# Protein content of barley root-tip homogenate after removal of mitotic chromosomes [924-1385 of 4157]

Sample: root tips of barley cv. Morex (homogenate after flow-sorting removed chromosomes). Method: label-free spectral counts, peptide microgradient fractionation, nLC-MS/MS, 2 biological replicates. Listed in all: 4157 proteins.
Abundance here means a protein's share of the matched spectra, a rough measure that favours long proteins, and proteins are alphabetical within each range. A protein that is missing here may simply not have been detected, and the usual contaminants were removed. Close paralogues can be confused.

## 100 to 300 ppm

| Id | Protein name |
| --- | --- |
| A0A287DVK2 | Uncharacterized protein |
| A0A287E0R8 | Glucose-6-phosphate isomerase |
| A0A287E0W7 | NTF2 domain-containing protein |
| A0A287E139 | Succinate dehydrogenase [ubiquinone] flavoprotein subunit mitochondrial |
| A0A287E4C0 | Aspartate aminotransferase |
| A0A287E4C9 | Aspartate aminotransferase |
| A0A287E4D8 | Aspartate aminotransferase |
| A0A287E6J4 | Uncharacterized protein |
| A0A287E6K3 | Uncharacterized protein |
| A0A287EA45 | Uncharacterized protein |
| A0A287EA47 | Uncharacterized protein |
| A0A287EFT3 | Oxidored_FMN domain-containing protein |
| A0A287EFW7 | Oxidored_FMN domain-containing protein |
| A0A287EG05 | Uncharacterized protein |
| A0A287EG11 | Uncharacterized protein |
| A0A287ENF2 | Patatin |
| A0A287EPD2 | Uncharacterized protein |
| A0A287EPH0 | Uncharacterized protein |
| A0A287ES85 | Histone domain-containing protein |
| A0A287ES90 | Histone H3 |
| A0A287ES99 | Histone H3 |
| A0A287ESH4 | Uncharacterized protein |
| A0A287ESJ7 | Uncharacterized protein |
| A0A287EU86 | CULLIN_2 domain-containing protein |
| A0A287EVF1 | AA_TRNA_LIGASE_II domain-containing protein |
| A0A287EVF6 | AA_TRNA_LIGASE_II domain-containing protein |
| A0A287EW35 | Histone domain-containing protein |
| A0A287EW51 | Histone H3 |
| A0A287EWP5 | Importin subunit alpha |
| A0A287EWQ0 | Importin subunit alpha |
| A0A287EWQ7 | Importin subunit alpha |
| A0A287EWQ9 | Importin subunit alpha |
| A0A287EWR2 | Importin subunit alpha |
| A0A287EWR3 | Importin subunit alpha |
| A0A287EWS1 | Importin subunit alpha |
| A0A287EWW4 | Dihydrolipoyl dehydrogenase |
| A0A287EXJ4 | Dihydrolipoyl dehydrogenase |
| A0A287F0B7 | Proteasome subunit beta type |
| A0A287F0C4 | Proteasome subunit beta |
| A0A287F0D6 | Proteasome subunit beta |
| A0A287F0N1 | Uncharacterized protein |
| A0A287F0Q7 | Uncharacterized protein |
| A0A287F174 | DNA helicase |
| A0A287FDV8 | Malic enzyme |
| A0A287FDW4 | Malic enzyme |
| A0A287FDX1 | Malic enzyme |
| A0A287FDY1 | Malic enzyme |
| A0A287FDY4 | Malic enzyme |
| A0A287FE18 | Uncharacterized protein |
| A0A287FE23 | Uncharacterized protein |
| A0A287FPY6 | Serine hydroxymethyltransferase |
| A0A287FSM7 | Histone domain-containing protein |
| A0A287FSP8 | Histone H3 |
| A0A287FYS5 | Uncharacterized protein |
| A0A287FYT4 | Uncharacterized protein |
| A0A287FZ45 | Guanosine nucleotide diphosphate dissociation inhibitor |
| A0A287FZ46 | Guanosine nucleotide diphosphate dissociation inhibitor |
| A0A287FZ57 | Guanosine nucleotide diphosphate dissociation inhibitor |
| A0A287G0F7 | Usp domain-containing protein |
| A0A287G0F8 | Usp domain-containing protein |
| A0A287G0G1 | Usp domain-containing protein |
| A0A287G0G2 | Usp domain-containing protein |
| A0A287G0G3 | Usp domain-containing protein |
| A0A287G0G5 | Usp domain-containing protein |
| A0A287G403 | DNA helicase |
| A0A287G8Q8 | Histone domain-containing protein |
| A0A287G9H9 | Uncharacterized protein |
| A0A287GA42 | Phosphotransferase |
| A0A287GAT4 | Uncharacterized protein |
| A0A287GAT9 | Uncharacterized protein |
| A0A287GAU2 | Uncharacterized protein |
| A0A287GHZ3 | PALP domain-containing protein |
| A0A287GK97 | Uncharacterized protein |
| A0A287GKB5 | Uncharacterized protein |
| A0A287GKB9 | Uncharacterized protein |
| A0A287GMW4 | Eukaryotic translation initiation factor 3 subunit D |
| A0A287GMW7 | Uncharacterized protein |
| A0A287GMY1 | Eukaryotic translation initiation factor 3 subunit D |
| A0A287GUV4 | Cysteine synthase |
| A0A287GWZ8 | Uncharacterized protein |
| A0A287GX22 | Uncharacterized protein |
| A0A287GZ65 | PCI domain-containing protein |
| A0A287H1Q3 | Glucose-6-phosphate 1-dehydrogenase |
| A0A287H1Q6 | Glucose-6-phosphate 1-dehydrogenase |
| A0A287H1R3 | Glucose-6-phosphate 1-dehydrogenase |
| A0A287H1S6 | Glucose-6-phosphate 1-dehydrogenase |
| A0A287H1S7 | Glucose-6-phosphate 1-dehydrogenase |
| A0A287H1T2 | Glucose-6-phosphate 1-dehydrogenase |
| A0A287H1T5 | Glucose-6-phosphate 1-dehydrogenase |
| A0A287H1U0 | Glucose-6-phosphate 1-dehydrogenase |
| A0A287H1W8 | Glucose-6-phosphate 1-dehydrogenase |
| A0A287H1X2 | Glucose-6-phosphate 1-dehydrogenase |
| A0A287H480 | Transket_pyr domain-containing protein |
| A0A287H5A3 | UBA_e1_C domain-containing protein |
| A0A287H5A5 | UBA_e1_C domain-containing protein |
| A0A287H5D2 | UBA_e1_C domain-containing protein |
| A0A287H5G8 | S1 motif domain-containing protein |
| A0A287H5Z2 | Lon protease homolog mitochondrial |
| A0A287HAF0 | Xylose isomerase |
| A0A287HB98 | Uncharacterized protein |
| A0A287HC21 | Nop domain-containing protein |
| A0A287HC63 | Nop domain-containing protein |
| A0A287HD18 | WD_REPEATS_REGION domain-containing protein |
| A0A287HDC7 | WD_REPEATS_REGION domain-containing protein |
| A0A287HK37 | Sucrose synthase |
| A0A287HKB7 | Sucrose synthase |
| A0A287HKC1 | Sucrose synthase |
| A0A287HKE5 | Sucrose synthase |
| A0A287HKY0 | EF1_GNE domain-containing protein |
| A0A287HKY8 | EF1_GNE domain-containing protein |
| A0A287HNX4 | PCI domain-containing protein |
| A0A287HP76 | PCI domain-containing protein |
| A0A287HSB0 | SEC7 domain-containing protein |
| A0A287HSB4 | SEC7 domain-containing protein |
| A0A287HSM9 | SEC7 domain-containing protein |
| A0A287HSP0 | SEC7 domain-containing protein |
| A0A287HW43 | Uncharacterized protein |
| A0A287HW67 | Uncharacterized protein |
| A0A287HWG3 | Uncharacterized protein |
| A0A287HYU3 | Uncharacterized protein |
| A0A287HZ73 | Uncharacterized protein |
| A0A287IAZ3 | Uncharacterized protein |
| A0A287IB00 | Uncharacterized protein |
| A0A287IB01 | Uncharacterized protein |
| A0A287IB27 | Uncharacterized protein |
| A0A287IB66 | Uncharacterized protein |
| A0A287IC75 | Transket_pyr domain-containing protein |
| A0A287ICA1 | Transket_pyr domain-containing protein |
| A0A287IG72 | Histone domain-containing protein |
| A0A287IGA6 | Histone domain-containing protein |
| A0A287IGB9 | Histone H3 |
| A0A287ILH7 | Uncharacterized protein |
| A0A287ILZ1 | Aldedh domain-containing protein |
| A0A287IM01 | Aldedh domain-containing protein |
| A0A287IT63 | Polyadenylate-binding protein |
| A0A287ITA6 | Polyadenylate-binding protein |
| A0A287IW56 | Histone H3 |
| A0A287J4D9 | Uncharacterized protein |
| A0A287JEY2 | Serine hydroxymethyltransferase |
| A0A287JN82 | Pyruvate kinase |
| A0A287JQ19 | Calreticulin |
| A0A287K336 | Uncharacterized protein |
| A0A287K348 | Uncharacterized protein |
| A0A287K369 | Uncharacterized protein |
| A0A287K542 | Uncharacterized protein |
| A0A287K6R3 | Uncharacterized protein |
| A0A287K6R5 | Uncharacterized protein |
| A0A287K6S1 | Uncharacterized protein |
| A0A287K6V9 | Uncharacterized protein |
| A0A287K6X2 | Uncharacterized protein |
| A0A287KC96 | Malic enzyme |
| A0A287KCB3 | Malic enzyme |
| A0A287KCJ5 | Malic enzyme |
| A0A287KCT0 | Uncharacterized protein |
| A0A287KCU0 | Uncharacterized protein |
| A0A287KG61 | Phospholipase D |
| A0A287KHA5 | Uncharacterized protein |
| A0A287KHA7 | Uncharacterized protein |
| A0A287KS58 | Peroxidase |
| A0A287KS64 | Peroxidase |
| A0A287KTC5 | Uncharacterized protein |
| A0A287KTX0 | Pyruvate kinase |
| A0A287KTX4 | Pyruvate kinase |
| A0A287KTX6 | Pyruvate kinase |
| A0A287KUP9 | Coatomer subunit beta |
| A0A287KUQ4 | Coatomer subunit beta |
| A0A287KUQ7 | Coatomer subunit beta |
| A0A287KV00 | PPR_long domain-containing protein |
| A0A287KXN4 | Uncharacterized protein |
| A0A287KXN6 | Uncharacterized protein |
| A0A287L8C5 | Uncharacterized protein |
| A0A287LAX2 | Uncharacterized protein |
| A0A287LAX4 | Uncharacterized protein |
| A0A287LAY1 | Uncharacterized protein |
| A0A287LB65 | Glutamine amidotransferase type-2 domain-containing protein |
| A0A287LB74 | Uncharacterized protein |
| A0A287LL26 | Glyco_transf_20 domain-containing protein |
| A0A287LL35 | Glyco_transf_20 domain-containing protein |
| A0A287LL39 | Glyco_transf_20 domain-containing protein |
| A0A287LL67 | Uncharacterized protein |
| A0A287LL72 | Uncharacterized protein |
| A0A287LL74 | Uncharacterized protein |
| A0A287LLA0 | Uncharacterized protein |
| A0A287LNI8 | Uncharacterized protein |
| A0A287LRY6 | Usp domain-containing protein |
| A0A287LRZ0 | Usp domain-containing protein |
| A0A287LS14 | Usp domain-containing protein |
| A0A287LS17 | Usp domain-containing protein |
| A0A287LZW0 | Histone H3 |
| A0A287LZY0 | Uncharacterized protein |
| A0A287M355 | 60S ribosomal protein L36 |
| A0A287M358 | 60S ribosomal protein L36 |
| A0A287M359 | 60S ribosomal protein L36 |
| A0A287M362 | 60S ribosomal protein L36 |
| A0A287M376 | 60S ribosomal protein L36 |
| A0A287M3M1 | NAD(P)-bd_dom domain-containing protein |
| A0A287MLT4 | Uncharacterized protein |
| A0A287MLZ9 | OMPdecase domain-containing protein |
| A0A287MTW9 | Histone H2A |
| A0A287MTX4 | Histone H2A |
| A0A287N1U5 | Lipoxygenase |
| A0A287N277 | eRF1_1 domain-containing protein |
| A0A287N4H3 | Glutamate decarboxylase |
| A0A287N846 | Lipoyl-binding domain-containing protein |
| A0A287N896 | Lipoyl-binding domain-containing protein |
| A0A287N8F8 | Lipoyl-binding domain-containing protein |
| A0A287N8G8 | Lipoyl-binding domain-containing protein |
| A0A287NA30 | Semialdhyde_dh domain-containing protein |
| A0A287NA57 | Semialdhyde_dh domain-containing protein |
| A0A287NA61 | Semialdhyde_dh domain-containing protein |
| A0A287NAA1 | Semialdhyde_dh domain-containing protein |
| A0A287NAB2 | Semialdhyde_dh domain-containing protein |
| A0A287NAN3 | Semialdhyde_dh domain-containing protein |
| A0A287NAN8 | Semialdhyde_dh domain-containing protein |
| A0A287NDK7 | Uncharacterized protein |
| A0A287NDX6 | Uncharacterized protein |
| A0A287NDY9 | Uncharacterized protein |
| A0A287NPY4 | Uncharacterized protein |
| A0A287NX13 | Beta-adaptin-like protein |
| A0A287NX22 | Beta-adaptin-like protein |
| A0A287P469 | Aminotran_1_2 domain-containing protein |
| A0A287P473 | Aminotran_1_2 domain-containing protein |
| A0A287P4F8 | Aminotran_1_2 domain-containing protein |
| A0A287P517 | UBA_e1_C domain-containing protein |
| A0A287P721 | Uncharacterized protein |
| A0A287P780 | Cation_ATPase_N domain-containing protein |
| A0A287P879 | Uncharacterized protein |
| A0A287P9C9 | Uncharacterized protein |
| A0A287PDD8 | VWFA domain-containing protein |
| A0A287PH08 | Histone domain-containing protein |
| A0A287PH36 | Histone domain-containing protein |
| A0A287PHX7 | Uncharacterized protein |
| A0A287PMG9 | Histone H3 |
| A0A287PQS8 | Proteasome subunit alpha type |
| A0A287PXJ6 | Uncharacterized protein |
| A0A287PY09 | Purple acid phosphatase |
| A0A287PY20 | Purple acid phosphatase |
| A0A287Q0P3 | Uncharacterized protein |
| A0A287Q976 | Uncharacterized protein |
| A0A287QAX4 | 60S ribosomal protein L36 |
| A0A287QBA8 | 60S ribosomal protein L36 |
| A0A287QN80 | Uncharacterized protein |
| A0A287QNF1 | Uncharacterized protein |
| A0A287QQN9 | Histone H2A |
| A0A287QT42 | Uncharacterized protein |
| A0A287R7H8 | Uncharacterized protein |
| A0A287R7R1 | Uncharacterized protein |
| A0A287R930 | Uncharacterized protein |
| A0A287R987 | Uncharacterized protein |
| A0A287R9A6 | Uncharacterized protein |
| A0A287R9B1 | Uncharacterized protein |
| A0A287R9B6 | Uncharacterized protein |
| A0A287R9I5 | Uncharacterized protein |
| A0A287R9I9 | Uncharacterized protein |
| A0A287RSS8 | Epimerase domain-containing protein |
| A0A287RSV2 | Uncharacterized protein |
| A0A287RSY1 | Epimerase domain-containing protein |
| A0A287RUV4 | NTF2 domain-containing protein |
| A0A287RUX2 | PfkB domain-containing protein |
| A0A287RV41 | Uncharacterized protein |
| A0A287RVJ0 | Pyruvate dehydrogenase E1 component subunit beta |
| A0A287RVL7 | Uncharacterized protein |
| A0A287RVV2 | Pyruvate dehydrogenase E1 component subunit beta |
| A0A287S0E9 | Uncharacterized protein |
| A0A287SHY0 | Uncharacterized protein |
| A0A287SI23 | Uncharacterized protein |
| A0A287SI40 | Uncharacterized protein |
| A0A287SI62 | Uncharacterized protein |
| A0A287SQC5 | Mitochondrial Rho GTPase |
| A0A287SQG3 | Mitochondrial Rho GTPase |
| A0A287SR19 | 40S ribosomal protein S26 |
| A0A287SRR6 | Dihydrolipoamide acetyltransferase component of pyruvate dehydrogenase complex |
| A0A287SRY1 | Dihydrolipoamide acetyltransferase component of pyruvate dehydrogenase complex |
| A0A287SRZ2 | Dihydrolipoamide acetyltransferase component of pyruvate dehydrogenase complex |
| A0A287SRZ5 | Dihydrolipoamide acetyltransferase component of pyruvate dehydrogenase complex |
| A0A287SS27 | ADF-H domain-containing protein |
| A0A287SUV6 | Uncharacterized protein |
| A0A287SZN7 | Epimerase domain-containing protein |
| A0A287SZW7 | NAD(P)-bd_dom domain-containing protein |
| A0A287SZY0 | Tr-type G domain-containing protein |
| A0A287T290 | Importin N-terminal domain-containing protein |
| A0A287T2A1 | Importin N-terminal domain-containing protein |
| A0A287T2G4 | Importin N-terminal domain-containing protein |
| A0A287T4T0 | Uncharacterized protein |
| A0A287T503 | Uncharacterized protein |
| A0A287T526 | Uncharacterized protein |
| A0A287T608 | Aspartate aminotransferase |
| A0A287T6A7 | Aspartate aminotransferase |
| A0A287TQT4 | Histone domain-containing protein |
| A0A287TQX2 | Histone domain-containing protein |
| A0A287TR47 | Histone domain-containing protein |
| A0A287TSX8 | Histone domain-containing protein |
| A0A287U5B3 | Cytochrome b-c1 complex subunit Rieske mitochondrial |
| A0A287U5H6 | Cytochrome b-c1 complex subunit Rieske mitochondrial |
| A0A287U5I1 | Cytochrome b-c1 complex subunit Rieske mitochondrial |
| A0A287U5I5 | Cytochrome b-c1 complex subunit Rieske mitochondrial |
| A0A287U5K4 | Cytochrome b-c1 complex subunit Rieske mitochondrial |
| A0A287U5W0 | Cytochrome b-c1 complex subunit Rieske mitochondrial |
| A0A287U7L4 | PCI domain-containing protein |
| A0A287U859 | PCI domain-containing protein |
| A0A287U8V2 | Uncharacterized protein |
| A0A287U8Y6 | Uncharacterized protein |
| A0A287U8Z2 | Uncharacterized protein |
| A0A287U8Z8 | Uncharacterized protein |
| A0A287U931 | Uncharacterized protein |
| A0A287U938 | Uncharacterized protein |
| A0A287U966 | Ribosomal_S17_N domain-containing protein |
| A0A287U971 | Ribosomal_S17_N domain-containing protein |
| A0A287U996 | Ribosomal_S17_N domain-containing protein |
| A0A287U9A1 | Ribosomal_S17_N domain-containing protein |
| A0A287U9D8 | Uncharacterized protein |
| A0A287U9E4 | Ribosomal_S17_N domain-containing protein |
| A0A287UF91 | Peptidase_S8 domain-containing protein |
| A0A287UFC3 | TPPII domain-containing protein |
| A0A287UGR8 | RmlD_sub_bind domain-containing protein |
| A0A287UH27 | RmlD_sub_bind domain-containing protein |
| A0A287UIQ7 | DNA topoisomerase 2 |
| A0A287UKK3 | PDZ domain-containing protein |
| A0A287UM21 | Uncharacterized protein |
| A0A287UM23 | Uncharacterized protein |
| A0A287UM58 | Uncharacterized protein |
| A0A287UMN5 | Acetolactate synthase |
| A0A287UP01 | Glutamine synthetase |
| A0A287US61 | Pyruvate dehydrogenase E1 component subunit alpha |
| A0A287UY56 | AAA domain-containing protein |
| A0A287V1K8 | Transmembrane 9 superfamily member |
| A0A287V2G5 | Aldedh domain-containing protein |
| A0A287V521 | Uncharacterized protein |
| A0A287V5H8 | Acetyl-coenzyme A synthetase |
| A0A287V5P7 | Acetyl-coenzyme A synthetase |
| A0A287V5X7 | Uncharacterized protein |
| A0A287VBM1 | Acyl-coenzyme A oxidase |
| A0A287VC21 | Uncharacterized protein |
| A0A287VNF2 | Uncharacterized protein |
| A0A287VNG0 | Histone H3 |
| A0A287VNH8 | Histone domain-containing protein |
| A0A287VZ69 | Histone H3 |
| A0A287W004 | Histone domain-containing protein |
| A0A287W654 | Uncharacterized protein |
| A0A287W660 | Uncharacterized protein |
| A0A287W6D0 | Uncharacterized protein |
| A0A287W7K2 | Uncharacterized protein |
| A0A287WDL0 | Uncharacterized protein |
| A0A287WF61 | HATPase_c domain-containing protein |
| A0A287WHM1 | Uncharacterized protein |
| A0A287WIC0 | Peptidylprolyl isomerase |
| A0A287WIC5 | Peptidylprolyl isomerase |
| A0A287WMV2 | Cytochrome c domain-containing protein |
| A0A287WMV8 | Cytochrome c domain-containing protein |
| A0A287WPV3 | Polyadenylate-binding protein |
| A0A287WPW8 | Polyadenylate-binding protein |
| A0A287WQ57 | Polyadenylate-binding protein |
| A0A287WRZ3 | Uncharacterized protein |
| A0A287WRZ7 | Uncharacterized protein |
| A0A287WS02 | Uncharacterized protein |
| A0A287WS67 | Uncharacterized protein |
| A0A287WSB8 | CS domain-containing protein |
| A0A287WSC2 | CS domain-containing protein |
| A0A287WSE7 | CS domain-containing protein |
| A0A287WSJ4 | CS domain-containing protein |
| A0A287WTF4 | Uncharacterized protein |
| A0A287X1J6 | Histone domain-containing protein |
| A0A287X1U3 | Uncharacterized protein |
| A0A287X203 | Uncharacterized protein |
| A0A287X237 | Uncharacterized protein |
| A0A287X246 | Uncharacterized protein |
| A0A287X251 | Uncharacterized protein |
| A0A287X2X2 | Uncharacterized protein |
| A0A287X346 | Uncharacterized protein |
| A0A287X380 | Uncharacterized protein |
| A0A287X398 | Uncharacterized protein |
| A0A287X4S1 | Alba domain-containing protein |
| A0A287X4T5 | Alba domain-containing protein |
| A0A287X533 | Alba domain-containing protein |
| A0A287X5I7 | Uncharacterized protein |
| A0A287X5L7 | Uncharacterized protein |
| A0A287X5U8 | Uncharacterized protein |
| A0A287XA16 | AAA domain-containing protein |
| A0A287XN16 | Uncharacterized protein |
| A0A287XYI9 | Amino_oxidase domain-containing protein |
| A0A287Y1H8 | Catalase |
| A0A287Y1L8 | Catalase |
| A0A287Y1R0 | Catalase |
| A0A287Y1W9 | Catalase |
| EFTS | Elongation factor Ts mitochondrial |
| F2CQN1 | Predicted protein |
| F2CW75 | Predicted protein |
| F2CXK6 | acetyl-CoA C-acyltransferase |
| F2CYU4 | Cytochrome b-c1 complex subunit Rieske mitochondrial |
| F2D3N1 | Predicted protein |
| F2D6F6 | Predicted protein |
| F2DCK8 | 60S ribosomal protein L36 |
| F2DHC4 | Predicted protein |
| F2DHV6 | Co-chaperone protein p23 |
| F2E1Y8 | Predicted protein |
| F2E2F1 | Predicted protein |
| F2EA93 | Predicted protein |
| LOC123395402 | Predicted protein |
| LOC123396008 | Predicted protein |
| LOC123401074 | Acetyl-coenzyme A synthetase |
| LOC123401417 | Predicted protein |
| LOC123401508 | Predicted protein |
| LOC123410479 | tricin synthase |
| LOC123411468 | Predicted protein |
| LOC123425324 | EF1_GNE domain-containing protein |
| LOC123426077 | Dihydrolipoyl dehydrogenase |
| LOC123427049 | 26S proteasome regulatory subunit RPN7 |
| LOC123427051 | Glucose-6-phosphate 1-dehydrogenase |
| LOC123427605 | Uncharacterized protein |
| LOC123428052 | UDP-arabinopyranose mutase |
| LOC123429067 | Predicted protein |
| LOC123431305 | Peroxidase |
| LOC123442859 | Guanosine nucleotide diphosphate dissociation inhibitor |
| LOC123443052 | Phospholipase D |
| LOC123443500 | glutamate--tRNA ligase |
| LOC123443643 | Predicted protein |
| LOC123443649 | shikimate dehydrogenase (NADP(+)) |
| LOC123443698 | Predicted protein |
| LOC123444010 | Predicted protein |
| LOC123445535 | HP domain-containing protein |
| LOC123447345 | Predicted protein |
| LOC123447885 | alcohol dehydrogenase |
| LOC123448610 | Beta-adaptin-like protein |
| LOC123448864 | Predicted protein |
| LOC123448865 | malate dehydrogenase |
| LOC123449002 | UDP-glucose 4,6-dehydratase |
| LOC123449208 | Transmembrane 9 superfamily member |
| LOC123449400 | Predicted protein |
| LOC123449611 | Proteasome subunit alpha type |
| LOC123449889 | Purple acid phosphatase |
| LOC123450729 | Aspartic proteinase |
| LOC123452928 | Mitochondrial Rho GTPase |
| LOC123452966 | UDP-glucose 4,6-dehydratase |
| LOC123453039 | Predicted protein |
| LOC123453090 | Predicted protein |
| M0UGZ2 | Dihydrolipoyl dehydrogenase |
| M0UY91 | Semialdhyde_dh domain-containing protein |
| M0V0J0 | Aspartate aminotransferase |
| M0V694 | Uncharacterized protein |
| M0V709 | Uncharacterized protein |
| M0VLU4 | PPR_long domain-containing protein |
| M0WNB1 | AAA domain-containing protein |
| M0WVQ7 | Guanosine nucleotide diphosphate dissociation inhibitor |
| M0WW19 | Xylose isomerase |
| M0X0G8 | Glycosyltransferase |
| M0X3G6 | Cation_ATPase_N domain-containing protein |
| M0XC59 | Amino_oxidase domain-containing protein |
| M0XH89 | Uncharacterized protein |
| M0XZZ4 | Glutamate decarboxylase |
| M0Y5J8 | Usp domain-containing protein |
| M0Y690 | Oxidored_FMN domain-containing protein |
| M0YAP1 | NAC-A/B domain-containing protein |
| M0YGY9 | Cysteine synthase |
| M0YMZ9 | Peptidylprolyl isomerase |
| M0YN00 | Peptidylprolyl isomerase |
| M0YN01 | Peptidylprolyl isomerase |
| M0Z0Z6 | Aldo_ket_red domain-containing protein |
| M0Z2U6 | Uncharacterized protein |
| M0Z2X3 | Phosphoglycerate kinase |
| M0Z4F0 | Uncharacterized protein |
| M0Z5T8 | Uncharacterized protein |
| M0Z8X2 | Uncharacterized protein |